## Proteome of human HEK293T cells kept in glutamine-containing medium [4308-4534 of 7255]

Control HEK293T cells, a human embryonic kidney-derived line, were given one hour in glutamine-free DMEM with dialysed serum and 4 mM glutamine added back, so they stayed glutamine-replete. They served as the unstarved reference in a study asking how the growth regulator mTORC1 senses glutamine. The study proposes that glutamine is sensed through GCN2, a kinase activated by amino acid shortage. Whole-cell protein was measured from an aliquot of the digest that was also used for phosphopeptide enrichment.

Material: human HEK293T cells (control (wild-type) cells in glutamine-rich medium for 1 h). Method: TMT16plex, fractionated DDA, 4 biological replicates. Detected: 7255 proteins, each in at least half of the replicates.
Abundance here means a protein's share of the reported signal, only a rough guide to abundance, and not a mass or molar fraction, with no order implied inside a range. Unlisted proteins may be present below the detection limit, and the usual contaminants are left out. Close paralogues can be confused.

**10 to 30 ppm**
Symbol	Accession
ABCB8	Q9NUT2
ABL2	P42684
ACTR6	Q9GZN1
ADAM9	Q13443
AFF4	Q9UHB7
AGO1	Q9UL18
AGPAT5	Q9NUQ2
AHCTF1	Q8WYP5
AKT1	P31749
AKT1S1	Q96B36
AKT3	Q9Y243
ALDH1A3	P47895
ALG3	Q92685
ALKBH1	Q13686
ANKRD40	Q6AI12
ANKRD52	Q8NB46
AP3S2	P59780
ARHGAP10	A1A4S6
ARID2	Q68CP9
ARID4A	P29374
ATP5MJ	P56378
ATP6V1G1	O75348
AVEN	Q9NQS1
BCAS3	Q9H6U6
BEND3	Q5T5X7
BLTP3A	Q6BDS2
C11orf54	Q9H0W9
C1orf198	Q9H425
C3orf38	Q5JPI3
CAMSAP2	Q08AD1
CARHSP1	Q9Y2V2
CARNMT1	Q8N4J0
CASP6	P55212
CAVIN1	Q6NZI2
CBX4	O00257
CBX8	Q9HC52
CCS	O14618
CDC45	O75419
CDK8	P49336
CENPQ	Q7L2Z9
CEP41	Q9BYV8
CEP78	Q5JTW2
CHCHD1	Q96BP2
CHKA	P35790
CHURC1	Q8WUH1
CMC2	Q9NRP2
CNNM3	Q8NE01
CNOT11	Q9UKZ1
COL6A1	P12109
COMMD7	Q86VX2
COX19	Q49B96
CSNK1D	P48730
CTH	P32929
DCAF11	Q8TEB1
DCUN1D4	Q92564
DDX31	Q9H8H2
DDX55	Q8NHQ9
DENND4A	Q7Z401
DERA	Q9Y315
DLGAP4	Q9Y2H0
DMD	P11532
DNMBP	Q6XZF7
DPP9	Q86TI2
DPY30	Q9C005
DTL	Q9NZJ0
EBAG9	O00559
EBP	Q15125
EEF2K	O00418
ELMOD2	Q8IZ81
EML1	O00423
EPB41L5	Q9HCM4
EPN2	O95208
ETHE1	O95571
EVI5	O60447
EXT2	Q93063
FADS1	O60427
FARP2	O94887
FLCN	Q8NFG4
FTH1	P02794
GLB1L2	Q8IW92
GNG10	P50151
GPATCH3	Q96I76
GPC6	Q9Y625
GPX1	P07203
GRB10	Q13322
GSK3A	P49840
GTF2A1	P52655
GXYLT1	Q4G148
HAUS8	Q9BT25
HLA-A	P04439
HPCAL1	P37235
HYCC1	Q9BYI3
ICMT	O60725
IFNGR1	P15260
IFT122	Q9HBG6
IFT52	Q9Y366
IFT57	Q9NWB7
INPP5B	P32019
ITGAV	P06756
JMJD4	Q9H9V9
KANK2	Q63ZY3
KAT2B	Q92831
LAMP1	P11279
LATS1	O95835
LSM3	P62310
MAP2K3	P46734
MAX	P61244
MBLAC2	Q68D91
MCUB	Q9NWR8
MCUR1	Q96AQ8
MDP1	Q86V88
MEAK7	Q6P9B6
MGARP	Q8TDB4
MGAT2	Q10469
MINDY3	Q9H8M7
MIOS	Q9NXC5
MMACHC	Q9Y4U1
MMGT1	Q8N4V1
MOB4	Q9Y3A3
MPZL1	O95297
MRPS16	Q9Y3D3
MRPS17	Q9Y2R5
MRPS24	Q96EL2
MRTFB	Q9ULH7
MT-ND4	P03905
MTERF3	Q96E29
NAA30	Q147X3
NDUFA2	O43678
NEU1	Q99519
NEURL4	Q96JN8
NQO2	P16083
NRF1	Q16656
OCLN	Q16625
OGFR	Q9NZT2
OSBP2	Q969R2
OSBPL2	Q9H1P3
OSBPL3	Q9H4L5
OTUD7B	Q6GQQ9
P3H3	Q8IVL6
PAIP2B	Q9ULR5
PAN2	Q504Q3
PATJ	Q8NI35
PCGF6	Q9BYE7
PHAF1	Q9BSU1
PLXNB2	O15031
PNMA2	Q9UL42
POFUT1	Q9H488
POFUT2	Q9Y2G5
POLG2	Q9UHN1
POLR2F	P61218
POLR3G	O15318
POMK	Q9H5K3
PPIC	P45877
PPM1E	Q8WY54
PPP1R18	Q6NYC8
PRKAA2	P54646
PRKD2	Q9BZL6
PRR14L	Q5THK1
PTGR2	Q8N8N7
PTRH2	Q9Y3E5
PTTG1	O95997
PVR	P15151
RAB8B	Q92930
RABGAP1L	Q5R372
RABIF	P47224
RAD51AP1	Q96B01
RALGPS2	Q86X27
RAP2B	P61225
RBFA	Q8N0V3
RBM41	Q96IZ5
RNF114	Q9Y508
RNF220	Q5VTB9
RPF1	Q9H9Y2
RPL29	P47914
RPP14	O95059
RPP40	O75818
RSRC1	Q96IZ7
SALL1	Q9NSC2
SCAPER	Q9BY12
SDF2L1	Q9HCN8
SDHAF2	Q9NX18
SDR39U1	Q9NRG7
SFXN2	Q96NB2
SKA1	Q96BD8
SLBP	Q14493
SLC2A1	P11166
SLC2A3	P11169
SLC37A4	O43826
SNX15	Q9NRS6
SNX30	Q5VWJ9
SOX2	P48431
SPATS2	Q86XZ4
SRBD1	Q8N5C6
SSNA1	O43805
SSX2IP	Q9Y2D8
STON2	Q8WXE9
SYF2	O95926
SYPL1	Q16563
TAF5	Q15542
TAOK3	Q9H2K8
TARS3	A2RTX5
TMEM41A	Q96HV5
TMEM9	Q9P0T7
TMUB2	Q71RG4
TOP3B	O95985
TOR3A	Q9H497
TPP1	O14773
TRPS1	Q9UHF7
TSR3	Q9UJK0
TTC38	Q5R3I4
TTC7B	Q86TV6
TWNK	Q96RR1
TYW1	Q9NV66
UNC13B	O14795
UQCC1	Q9NVA1
UQCR10	Q9UDW1
USP13	Q92995
UTP11	Q9Y3A2
UTP3	Q9NQZ2
VPS72	Q15906
WDR41	Q9HAD4
WDR62	O43379
XXYLT1	Q8NBI6
ZNF106	Q9H2Y7
ZNF148	Q9UQR1
ZNF8	P17098
ZNHIT2	Q9UHR6